## Proteome of a P3 membrane fraction from cultured mouse cortical neurons kept under APV [1-262 of 2101]

Embryonic (E16) C57BL/6 mouse cortical neurons were cultured, held under the NMDA receptor antagonist APV as a no-plasticity control with vehicle, and a P3 membrane fraction was prepared for label-free proteomics. The fraction served as the baseline for studying membrane recruitment of proteins during chemically induced long-term potentiation.

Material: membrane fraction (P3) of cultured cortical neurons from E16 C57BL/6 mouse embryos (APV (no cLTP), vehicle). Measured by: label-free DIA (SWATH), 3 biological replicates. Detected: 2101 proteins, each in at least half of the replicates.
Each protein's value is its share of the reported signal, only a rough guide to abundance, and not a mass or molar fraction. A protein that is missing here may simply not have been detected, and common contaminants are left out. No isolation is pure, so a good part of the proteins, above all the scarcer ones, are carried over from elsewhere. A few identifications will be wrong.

1. Tubb1/Tubb4b/Tubb5/… (Tubulin beta-1 chain); 3.6%, known location: cytoplasm and cytoskeleton
2. Tuba1a (Tubulin alpha-1A chain); 2.1%, known location: cytoplasm and cytoskeleton
3. Tubb4b/Tubb5/Tubb2a/… (Tubulin beta-4B chain); 1.3%, known location: cytoplasm and cytoskeleton
4. Tuba4a (Tubulin alpha-4A chain); 1.2%, known location: cytoplasm and cytoskeleton
5. H2bc7/H2bc14/H2bc3/… (Histone H2B type 1-F/J/L); 1.1%, known location: nucleus and chromosome
6. H2ac4/H2ac6/H2ac7/… (Histone H2A type 1-B); 0.93%, known location: nucleus and chromosome
7. Tubb6 (Tubulin beta-6 chain); 0.85%, found in 2 of 3, known location: cytoplasm and cytoskeleton
8. Cltc (Clathrin heavy chain 1); 0.8%, known location: cytoplasmic vesicle membrane and membrane
9. Tubb2a/Tubb2b (Tubulin beta-2A chain); 0.78%, known location: cytoplasm and cytoskeleton
10. Rps16 (Small ribosomal subunit protein uS9); 0.75%, known location: cytoplasm and nucleus
11. Gapdh (Glyceraldehyde-3-phosphate dehydrogenase); 0.73%, known location: cytoplasm and cytosol
12. Aldoa (Fructose-bisphosphate aldolase A); 0.71%, known location: cytoplasm and myofibril
13. Actb/Actg1 (Actin, cytoplasmic 1); 0.67%, known location: cytoplasm and cytoskeleton
14. H4c1 (Histone H4); 0.61%, known location: nucleus and chromosome
15. H3-5/H3c1/H3c2/… (Histone H3.3C); 0.61%, known location: nucleus and chromosome
16. Dpysl2 (Dihydropyrimidinase-related protein 2); 0.56%, known location: cytoplasm and cytosol
17. Pkm (Pyruvate kinase PKM); 0.52%, known location: cytoplasm and nucleus
18. Tubb5 (Tubulin beta-5 chain); 0.51%, known location: cytoplasm and cytoskeleton
19. Rps15a (Small ribosomal subunit protein uS8); 0.51%, known location: cytoplasm and nucleus
20. Rps18 (Small ribosomal subunit protein uS13); 0.46%, known location: cytoplasm
21. Rps13 (Small ribosomal subunit protein uS15); 0.45%, known location: cytoplasm and nucleus
22. Vcp (Transitional endoplasmic reticulum ATPase); 0.42%, known location: cytoplasm and cytosol
23. Glul (Glutamine synthetase); 0.41%, known location: cytoplasm and cytosol
24. Atp1b1 (Sodium/potassium-transporting ATPase subunit beta-1); 0.38%, known location: cell membrane and apical cell membrane
25. Rps9 (Small ribosomal subunit protein uS4); 0.38%, known location: cytoplasm and nucleus
26. Tuba8 (Tubulin alpha-8 chain); 0.37%, known location: cytoplasm and cytoskeleton
27. Tubb2b (Tubulin beta-2B chain); 0.37%, known location: cytoplasm and cytoskeleton
28. Tubb3 (Tubulin beta-3 chain); 0.37%, known location: cytoplasm and cytoskeleton
29. Atp6v1a (V-type proton ATPase catalytic subunit A); 0.36%, known location: cytoplasm and cytosol
30. Atp6v1e1 (V-type proton ATPase subunit E 1); 0.36%, known location: apical cell membrane and cytoplasmic vesicle
31. Rpl6 (Large ribosomal subunit protein eL6); 0.36%, known location: cytoplasm and cytosol
32. Atp6v1b2 (V-type proton ATPase subunit B, brain isoform); 0.36%, known location: apical cell membrane and melanosome
33. Rpl4 (Large ribosomal subunit protein uL4); 0.35%, known location: cytoplasm
34. Ap2m1 (AP-2 complex subunit mu); 0.35%, known location: cell membrane and membrane
35. Eef1a1 (Elongation factor 1-alpha 1); 0.34%, known location: cytoplasm and nucleus
36. Rps4x (Small ribosomal subunit protein eS4); 0.34%, known location: cytoplasm and nucleus
37. Crmp1 (Dihydropyrimidinase-related protein 1); 0.33%, known location: cytoplasm and cytoskeleton
38. Psma1 (Proteasome subunit alpha type-1); 0.31%, known location: cytoplasm and nucleus
39. Rps3 (Small ribosomal subunit protein uS3); 0.31%, known location: cytoplasm and nucleus
40. Camk2a (Calcium/calmodulin-dependent protein kinase type II subunit alpha); 0.3%, known location: cytoplasm and synapse
41. Hspa8 (Heat shock cognate 71 kDa protein); 0.3%, known location: cytoplasm and melanosome
42. Psmd8 (26S proteasome non-ATPase regulatory subunit 8); 0.3%
43. Rps2 (Small ribosomal subunit protein uS5); 0.29%, known location: cytoplasm and nucleus
44. Rack1 (Small ribosomal subunit protein RACK1); 0.29%, known location: cell membrane and cytoplasm
45. Camk2b (Calcium/calmodulin-dependent protein kinase type II subunit beta); 0.28%, known location: cytoplasm and cytoskeleton
46. Rtn1 (Reticulon-1); 0.28%, known location: endoplasmic reticulum and Golgi
47. Rpl7 (Large ribosomal subunit protein uL30); 0.28%, known location: cytoplasm
48. Snap91/Picalm (Clathrin coat assembly protein AP180); 0.28%, known location: cell membrane and membrane
49. Ldhb (L-lactate dehydrogenase B chain); 0.27%, known location: cytoplasm and mitochondrion
50. Ppp2r1a (Serine/threonine-protein phosphatase 2A 65 kDa regulatory subunit A alpha isoform); 0.27%, known location: cytoplasm and nucleus
51. Eef2 (Elongation factor 2); 0.27%, known location: cytoplasm and nucleus
52. Dpysl3 (Dihydropyrimidinase-related protein 3); 0.27%, known location: cytoplasm and cell projection
53. Syngr1 (Synaptogyrin-1); 0.27%, known location: cytoplasmic vesicle and secretory vesicle
54. Rpl13 (Large ribosomal subunit protein eL13); 0.26%, known location: cytoplasm
55. Syp (Synaptophysin); 0.26%, known location: cytoplasmic vesicle and secretory vesicle
56. Ldha (L-lactate dehydrogenase A chain); 0.26%, known location: cytoplasm
57. Rps7 (Small ribosomal subunit protein eS7); 0.26%, known location: cytoplasm and cytoskeleton
58. Gna13 (Guanine nucleotide-binding protein subunit alpha-13); 0.26%, known location: membrane and melanosome
59. Psap (Prosaposin); 0.26%, known location: secreted and lysosome
60. Rps12 (Small ribosomal subunit protein eS12); 0.25%, known location: nucleus and nucleolus
61. Syn2 (Synapsin-2); 0.24%, known location: synapse
62. Cntn1 (Contactin-1); 0.24%, known location: cell membrane
63. Acot7 (Cytosolic acyl coenzyme A thioester hydrolase); 0.24%, known location: cytoplasm and cytosol
64. Dnm1/Dnm2 (Dynamin-1); 0.24%, known location: cell membrane and membrane
65. Dpysl5 (Dihydropyrimidinase-related protein 5); 0.23%, known location: cytoplasm
66. Abcb6 (ATP-binding cassette sub-family B member 6); 0.23%, known location: cell membrane and mitochondrion
67. Aldoc (Fructose-bisphosphate aldolase C); 0.22%
68. Psma6 (Proteasome subunit alpha type-6); 0.22%, known location: cytoplasm and nucleus
69. Fabp7 (Fatty acid-binding protein, brain); 0.22%, known location: cytoplasm
70. Eno1 (Alpha-enolase); 0.21%, known location: cytoplasm and cell membrane
71. Rpl27a (Large ribosomal subunit protein uL15); 0.21%, known location: cytoplasm
72. Syngr3 (Synaptogyrin-3); 0.21%, known location: cytoplasmic vesicle and secretory vesicle
73. Rpl18 (Large ribosomal subunit protein eL18); 0.21%, known location: cytoplasm and cytosol
74. Prdx2 (Peroxiredoxin-2); 0.21%, known location: cytoplasm
75. Psmb1 (Proteasome subunit beta type-1); 0.21%, known location: cytoplasm and nucleus
76. Rpl23 (Large ribosomal subunit protein uL14); 0.21%, known location: cytoplasm
77. Rps3a (Small ribosomal subunit protein eS1); 0.2%, known location: cytoplasm and nucleus
78. Atp6v0d1 (V-type proton ATPase subunit d 1); 0.2%, known location: membrane and lysosome
79. Rpl35a (Large ribosomal subunit protein eL33); 0.2%, known location: cytoplasm
80. Rplp1 (Large ribosomal subunit protein P1); 0.2%
81. Eif4a2/Eif4a1 (Eukaryotic initiation factor 4A-II); 0.2%
82. Rps6 (Small ribosomal subunit protein eS6); 0.2%, known location: cytoplasm and nucleus
83. Rpl14 (Large ribosomal subunit protein eL14); 0.2%, known location: cytoplasm
84. Ap2a1 (AP-2 complex subunit alpha-1); 0.19%, known location: cell membrane and membrane
85. Sptan1 (Spectrin alpha chain, non-erythrocytic 1); 0.19%, known location: cytoplasm and cytoskeleton
86. Hsp90b1 (Endoplasmin); 0.19%, known location: endoplasmic reticulum and sarcoplasmic reticulum lumen
87. Rps25 (Small ribosomal subunit protein eS25); 0.19%, known location: cytoplasm
88. Rpl24 (Large ribosomal subunit protein eL24); 0.19%, known location: cytoplasm
89. Acly (ATP-citrate synthase); 0.19%, known location: cytoplasm and cytosol
90. Mapt (Microtubule-associated protein tau); 0.19%, known location: cytoplasm and cytosol
91. Nsf (Vesicle-fusing ATPase); 0.19%, known location: cytoplasm
92. Rplp0 (Large ribosomal subunit protein uL10); 0.19%, known location: nucleus and cytoplasm
93. Rplp2 (Large ribosomal subunit protein P2); 0.19%
94. Rpl21 (Large ribosomal subunit protein eL21); 0.18%, known location: cytoplasm and cytosol
95. Calm1/Calm2/Calm3 (Calmodulin-1); 0.18%, known location: cytoplasm and cytoskeleton
96. Vim (Vimentin); 0.18%, known location: cytoplasm and cytoskeleton
97. Rpl34 (Large ribosomal subunit protein eL34); 0.18%, known location: cytoplasm and cytosol
98. Rps27a (Ubiquitin-ribosomal protein eS31 fusion protein); 0.18%, known location: cytoplasm and nucleus
99. Map1b (Microtubule-associated protein 1B); 0.18%, known location: cytoplasm and cytoskeleton
100. Vdac1 (Non-selective voltage-gated ion channel VDAC1); 0.17%, known location: mitochondrion and cell membrane
101. Rpl3 (Large ribosomal subunit protein uL3); 0.17%, known location: nucleus and nucleolus
102. Arpc4 (Actin-related protein 2/3 complex subunit 4); 0.17%, known location: cytoplasm and cytoskeleton
103. Rpsa (Small ribosomal subunit protein uS2); 0.17%, known location: cell membrane and cytoplasm
104. Ckb (Creatine kinase B-type); 0.17%, known location: cytoplasm and cytosol
105. Ap2s1 (AP-2 complex subunit sigma); 0.17%, known location: cell membrane and membrane
106. Rps10 (Small ribosomal subunit protein eS10); 0.17%, known location: cytoplasm and nucleus
107. Psma2 (Proteasome subunit alpha type-2); 0.16%, known location: cytoplasm and nucleus
108. Rpl10 (Large ribosomal subunit protein uL16); 0.16%, known location: cytoplasm
109. Eef1b (Elongation factor 1-beta); 0.16%
110. Hsp90ab1 (Heat shock protein HSP 90-beta); 0.16%, known location: cytoplasm and melanosome
111. Atp1a3 (Sodium/potassium-transporting ATPase subunit alpha-3); 0.16%, known location: cell membrane
112. Psma8/Psma7 (Proteasome subunit alpha type-8); 0.16%, known location: nucleus
113. Ap2b1 (AP-2 complex subunit beta); 0.16%, known location: cell membrane and membrane
114. Atp6v1h (V-type proton ATPase subunit H); 0.16%, known location: cytoplasmic vesicle and clathrin-coated vesicle membrane
115. Rpl9 (Large ribosomal subunit protein uL6); 0.16%, known location: cytoplasm
116. Rpl7a (Large ribosomal subunit protein eL8); 0.16%, known location: cytoplasm
117. Arpc3 (Actin-related protein 2/3 complex subunit 3); 0.16%, known location: cytoplasm and cytoskeleton
118. Fasn (Fatty acid synthase); 0.16%, known location: cytoplasm and melanosome
119. Hnrnpu (Heterogeneous nuclear ribonucleoprotein U); 0.15%, known location: nucleus and chromosome
120. Mdh1 (Malate dehydrogenase, cytoplasmic); 0.15%, known location: cytoplasm and cytosol
121. Psmb5 (Proteasome subunit beta type-5); 0.15%, known location: cytoplasm and nucleus
122. Cct3 (T-complex protein 1 subunit gamma); 0.15%, known location: cytoplasm
123. Cs (Citrate synthase, mitochondrial); 0.15%, known location: mitochondrion
124. Septin11/Septin8 (Septin-11); 0.15%, known location: cytoplasm and cytoskeleton
125. Dnm3 (Dynamin-3); 0.15%, known location: cytoplasm and cytoskeleton
126. Rps21 (Small ribosomal subunit protein eS21); 0.15%, known location: cytoplasm and cytosol
127. Dync1h1 (Cytoplasmic dynein 1 heavy chain 1); 0.15%, known location: cytoplasm and cytoskeleton
128. Rps11 (Small ribosomal subunit protein uS17); 0.15%, known location: cytoplasm and nucleus
129. Psma4 (Proteasome subunit alpha type-4); 0.15%, known location: cytoplasm and nucleus
130. Gnao1 (Guanine nucleotide-binding protein G(o) subunit alpha); 0.15%, known location: cell membrane and membrane
131. Rps28 (Small ribosomal subunit protein eS28); 0.14%, known location: cytoplasm and cytosol
132. Rpl8 (Large ribosomal subunit protein uL2); 0.14%, known location: cytoplasm
133. Dpysl4 (Dihydropyrimidinase-related protein 4); 0.14%, known location: cytoplasm
134. Rpl15 (Large ribosomal subunit protein eL15); 0.14%, known location: cytoplasm
135. Npm1 (Nucleophosmin); 0.14%, known location: nucleus and nucleolus
136. Map2 (Microtubule-associated protein 2); 0.14%, known location: cytoplasm and cytoskeleton
137. Rpl10a (Large ribosomal subunit protein uL1); 0.14%, known location: cytoplasm
138. Nptn (Neuroplastin); 0.14%, known location: cell membrane and postsynaptic density
139. Tkt (Transketolase); 0.14%
140. Rpl26 (Large ribosomal subunit protein uL24); 0.14%, known location: cytoplasm
141. Stxbp1 (Syntaxin-binding protein 1); 0.14%, known location: cytoplasm and cytosol
142. Psmb2 (Proteasome subunit beta type-2); 0.14%, known location: cytoplasm and nucleus
143. Rps19 (Small ribosomal subunit protein eS19); 0.14%, known location: cytoplasm and nucleus
144. Hsp90aa1 (Heat shock protein HSP 90-alpha); 0.14%, known location: nucleus and cytoplasm
145. Rpl12 (Large ribosomal subunit protein uL11); 0.14%, known location: cytoplasm
146. Rpl13a (Large ribosomal subunit protein uL13); 0.14%, known location: cytoplasm
147. Uba1 (Ubiquitin-like modifier-activating enzyme 1); 0.13%, known location: cytoplasm and mitochondrion
148. Map6 (Microtubule-associated protein 6); 0.13%, known location: cytoplasm and cytoskeleton
149. Rps8 (Small ribosomal subunit protein eS8); 0.13%, known location: cytoplasm and membrane
150. Syt1 (Synaptotagmin-1); 0.13%, known location: cytoplasmic vesicle and secretory vesicle membrane
151. Atp5f1a (ATP synthase F(1) complex subunit alpha, mitochondrial); 0.13%, known location: mitochondrion and cell membrane
152. Dnpep (Aspartyl aminopeptidase); 0.13%, known location: cytoplasm
153. Pcbp2 (Poly(rC)-binding protein 2); 0.13%, known location: nucleus and cytoplasm
154. Psma3 (Proteasome subunit alpha type-3); 0.13%, known location: cytoplasm and nucleus
155. Rpl31 (Large ribosomal subunit protein eL31); 0.13%, known location: cytoplasm
156. Vsnl1 (Visinin-like protein 1); 0.13%
157. Cct8 (T-complex protein 1 subunit theta); 0.13%, known location: cytoplasm and cytoskeleton
158. Atp6v0a1 (V-type proton ATPase 116 kDa subunit a 1); 0.13%, known location: cytoplasmic vesicle and clathrin-coated vesicle membrane
159. Rpl5 (Large ribosomal subunit protein uL18); 0.13%, known location: cytoplasm and nucleus
160. Psmc6 (26S proteasome regulatory subunit 10B); 0.13%, known location: cytoplasm and nucleus
161. Thy1 (Thy-1 membrane glycoprotein); 0.13%, known location: cell membrane
162. Atp6v0c (V-type proton ATPase 16 kDa proteolipid subunit c); 0.13%, known location: cytoplasmic vesicle and clathrin-coated vesicle membrane
163. Rps17 (Small ribosomal subunit protein eS17); 0.13%, known location: cytoplasm and nucleus
164. Psmd2 (26S proteasome non-ATPase regulatory subunit 2); 0.13%
165. Blmh (Bleomycin hydrolase); 0.12%, known location: cytoplasm and cytoplasmic granule
166. Psmb3 (Proteasome subunit beta type-3); 0.12%, known location: cytoplasm and nucleus
167. Hacd3 (Very-long-chain (3R)-3-hydroxyacyl-CoA dehydratase 3); 0.12%, known location: endoplasmic reticulum
168. Eef1d (Elongation factor 1-delta); 0.12%, known location: nucleus
169. Ppia (Peptidyl-prolyl cis-trans isomerase A); 0.12%, known location: cytoplasm and secreted
170. Slc1a3 (Excitatory amino acid transporter 1); 0.12%, known location: cell membrane
171. Gstm1 (Glutathione S-transferase Mu 1); 0.12%, known location: cytoplasm
172. Cct5 (T-complex protein 1 subunit epsilon); 0.12%, known location: cytoplasm and cytoskeleton
173. Cct4 (T-complex protein 1 subunit delta); 0.12%, known location: cytoplasm and melanosome
174. Pabpc1 (Polyadenylate-binding protein 1); 0.12%, known location: cytoplasm and stress granule
175. Prdx1 (Peroxiredoxin-1); 0.12%, known location: cytoplasm
176. Syncrip (Heterogeneous nuclear ribonucleoprotein Q); 0.11%, known location: nucleus and nucleoplasm
177. Ywhaz (14-3-3 protein zeta/delta); 0.11%, known location: cytoplasm and melanosome
178. Cand1 (Cullin-associated NEDD8-dissociated protein 1); 0.11%, known location: cytoplasm and nucleus
179. Rps20 (Small ribosomal subunit protein uS10); 0.11%, known location: cytoplasm
180. Gpi (Glucose-6-phosphate isomerase); 0.11%, known location: cytoplasm and secreted
181. Vamp2 (Vesicle-associated membrane protein 2); 0.11%, known location: cytoplasmic vesicle and secretory vesicle
182. Gpm6b (Neuronal membrane glycoprotein M6-b); 0.11%, known location: membrane and cell membrane
183. Aldh1l1 (Cytosolic 10-formyltetrahydrofolate dehydrogenase); 0.11%, known location: cytoplasm and cytosol
184. Txnl1 (Thioredoxin-like protein 1); 0.11%, known location: cytoplasm and nucleus
185. Rps23 (Small ribosomal subunit protein uS12); 0.11%, known location: cytoplasm and cytosol
186. Cct2 (T-complex protein 1 subunit beta); 0.11%, known location: cytoplasm
187. Ncl (Nucleolin); 0.11%, known location: nucleus and nucleolus
188. Prps2 (Ribose-phosphate pyrophosphokinase 2); 0.11%
189. Rpl27 (Large ribosomal subunit protein eL27); 0.11%, known location: cytoplasm and cytosol
190. Psmc3 (26S proteasome regulatory subunit 6A); 0.11%, known location: cytoplasm and nucleus
191. Ncam1 (Neural cell adhesion molecule 1); 0.11%, known location: cell membrane
192. Eif3a (Eukaryotic translation initiation factor 3 subunit A); 0.11%, known location: cytoplasm and cytoskeleton
193. Pgd (6-phosphogluconate dehydrogenase, decarboxylating); 0.11%, known location: cytoplasm
194. Usp14 (Ubiquitin carboxyl-terminal hydrolase 14); 0.11%, known location: cytoplasm and cell membrane
195. Psmc2 (26S proteasome regulatory subunit 7); 0.11%, known location: cytoplasm
196. Mdh2 (Malate dehydrogenase, mitochondrial); 0.11%, known location: mitochondrion
197. Psmd12 (26S proteasome non-ATPase regulatory subunit 12); 0.11%
198. Farsb (Phenylalanine--tRNA ligase beta subunit); 0.1%, known location: cytoplasm
199. Tcp1 (T-complex protein 1 subunit alpha); 0.1%, known location: cytoplasm and cytosol
200. Eif3f (Eukaryotic translation initiation factor 3 subunit F); 0.1%, known location: cytoplasm
201. Cct6a (T-complex protein 1 subunit zeta); 0.1%, known location: cytoplasm
202. Banf1 (Barrier-to-autointegration factor); 0.1%, known location: nucleus and chromosome
203. Pcbp1 (Poly(rC)-binding protein 1); 0.1%, known location: nucleus and cytoplasm
204. Ywhae (14-3-3 protein epsilon); 0.1%, known location: nucleus and cytoplasm
205. Sec23a (Protein transport protein Sec23A); 0.1%, known location: cytoplasmic vesicle and copii-coated vesicle membrane
206. Rpl35 (Large ribosomal subunit protein uL29); 0.1%, known location: cytoplasm
207. Psmd13 (26S proteasome non-ATPase regulatory subunit 13); 0.1%
208. Rpl11 (Large ribosomal subunit protein uL5); 0.1%, known location: nucleus and nucleolus
209. Fh (Fumarate hydratase, mitochondrial); 0.099%, known location: mitochondrion and cytoplasm
210. Scamp1 (Secretory carrier-associated membrane protein 1); 0.099%, known location: Golgi and recycling endosome membrane
211. Coro1c (Coronin-1C); 0.099%, known location: cell membrane and cell projection
212. Eef1g (Elongation factor 1-gamma); 0.098%
213. Gpm6a (Neuronal membrane glycoprotein M6-a); 0.098%, known location: cell membrane and cell projection
214. Rpl22 (Large ribosomal subunit protein eL22); 0.097%, known location: cytoplasm
215. Mif (Macrophage migration inhibitory factor); 0.097%, known location: secreted and cytoplasm
216. Psmc4 (26S proteasome regulatory subunit 6B); 0.097%, known location: cytoplasm and nucleus
217. Hnrnpk (Heterogeneous nuclear ribonucleoprotein K); 0.096%, known location: cytoplasm and nucleus
218. Vps35 (Vacuolar protein sorting-associated protein 35); 0.096%, known location: cytoplasm and membrane
219. Map1lc3a (Microtubule-associated protein 1 light chain 3 alpha); 0.095%, known location: endomembrane system and cytoplasmic vesicle
220. Ap2a2 (AP-2 complex subunit alpha-2); 0.095%, known location: cell membrane and membrane
221. Sptbn1 (Spectrin beta chain, non-erythrocytic 1); 0.095%, known location: cytoplasm and cytoskeleton
222. Atp6v1d (V-type proton ATPase subunit D); 0.095%, known location: membrane and cytoplasmic vesicle
223. Tubb4a (Tubulin beta-4A chain); 0.095%, known location: cytoplasm and cytoskeleton
224. Lrrc59 (Leucine-rich repeat-containing protein 59); 0.094%, known location: microsome membrane and endoplasmic reticulum
225. Rab35 (Ras-related protein Rab-35); 0.094%, known location: cell membrane and membrane
226. Pgk1 (Phosphoglycerate kinase 1); 0.093%, known location: cytoplasm and cytosol
227. Arpc5 (Actin-related protein 2/3 complex subunit 5); 0.093%, known location: cytoplasm and cytoskeleton
228. Rps26 (Small ribosomal subunit protein eS26); 0.093%, known location: cytoplasm and cytosol
229. Zc2hc1a (Zinc finger C2HC domain-containing protein 1A); 0.092%
230. Vdac3 (Non-selective voltage-gated ion channel VDAC3); 0.092%, known location: mitochondrion and membrane
231. Atl1 (Atlastin-1); 0.092%, known location: endoplasmic reticulum and Golgi
232. Myl6 (Myosin light polypeptide 6); 0.092%
233. Hspa1l/Hspa2/Hspa5/… (Heat shock 70 kDa protein 1-like); 0.091%
234. Actr3 (Actin-related protein 3); 0.091%, known location: cytoplasm and cytoskeleton
235. Rpl30 (Large ribosomal subunit protein eL30); 0.091%, known location: cytoplasm
236. Uchl1 (Ubiquitin carboxyl-terminal hydrolase isozyme L1); 0.091%, known location: cytoplasm and endoplasmic reticulum
237. Arhgap1 (Rho GTPase-activating protein 1); 0.09%, known location: cytoplasm
238. Matr3 (Matrin-3); 0.089%, known location: nucleus
239. Cct7 (T-complex protein 1 subunit eta); 0.089%, known location: cytoplasm
240. Rtn3 (Reticulon-3); 0.089%, known location: endoplasmic reticulum and Golgi
241. Clta (Clathrin light chain A); 0.089%, known location: cytoplasmic vesicle membrane and membrane
242. Rpl36 (Large ribosomal subunit protein eL36); 0.089%, known location: cytoplasm and cytosol
243. Dync1li1 (Cytoplasmic dynein 1 light intermediate chain 1); 0.088%, known location: cytoplasm and chromosome
244. Srsf3 (Serine/arginine-rich splicing factor 3); 0.087%, known location: nucleus and cytoplasm
245. Rab1a (Ras-related protein Rab-1A); 0.087%, found in 2 of 3, known location: Golgi and endoplasmic reticulum
246. Ube2n (Ubiquitin-conjugating enzyme E2 N); 0.087%, known location: nucleus and cytoplasm
247. Psma7 (Proteasome subunit alpha type-7); 0.087%, known location: cytoplasm and nucleus
248. St13 (Hsc70-interacting protein); 0.087%, known location: cytoplasm
249. Iars1 (Isoleucine--tRNA ligase, cytoplasmic); 0.085%, known location: cytoplasm and cytosol
250. Prkaca/Prkacb (cAMP-dependent protein kinase catalytic subunit alpha); 0.085%, known location: cytoplasm and cell membrane
251. Psmd11 (26S proteasome non-ATPase regulatory subunit 11); 0.085%
252. Atxn10 (Ataxin-10); 0.084%, known location: cytoplasm and perinuclear region
253. Psma5 (Proteasome subunit alpha type-5); 0.084%, known location: cytoplasm and nucleus
254. Slc25a3 (Solute carrier family 25 member 3); 0.084%, known location: mitochondrion
255. Atp5f1b (ATP synthase F(1) complex catalytic subunit beta, mitochondrial); 0.084%, known location: mitochondrion
256. Ddx3y/Ddx3x (ATP-dependent RNA helicase DDX3Y); 0.084%, known location: cytoplasm and nucleus
257. Gdi2 (Rab GDP dissociation inhibitor beta); 0.083%, known location: cytoplasm and membrane
258. Myh10 (Myosin-10); 0.083%, known location: cell projection and lamellipodium
259. Fth1 (Ferritin heavy chain); 0.083%, known location: cytoplasm and cytoplasmic vesicle
260. Nme1 (Nucleoside diphosphate kinase A); 0.082%, known location: cytoplasm and nucleus
261. Pa2g4 (Proliferation-associated protein 2G4); 0.082%, known location: cytoplasm and nucleus
262. Yars1 (Tyrosine--tRNA ligase, cytoplasmic); 0.081%, known location: cytoplasm and nucleus

Endocytic machinery is prominent, with clathrin heavy chain, the AP-2 mu subunit and AP180, together with V-type ATPase subunits and Na+/K+-ATPase beta-1. Histones and many ribosomal proteins are also abundant, indicating a crude membrane preparation that carries over nuclear and ribosomal material.